== Arabidopsis thaliana ENDO5 Endonuclease 5 [F4JJL3] ==

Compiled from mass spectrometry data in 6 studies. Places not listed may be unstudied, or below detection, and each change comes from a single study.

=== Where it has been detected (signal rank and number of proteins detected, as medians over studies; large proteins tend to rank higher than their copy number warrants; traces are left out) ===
- root  rank 3700 of 6200 (2 studies, 2900 to 4400)
- seedling  rank 3900 of 6100 (3 studies, 3000 to 4600)

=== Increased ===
- nitrogen starvation vs control with nitrogen — Arabidopsis thaliana Col-0 plants — 2.8x (n=4)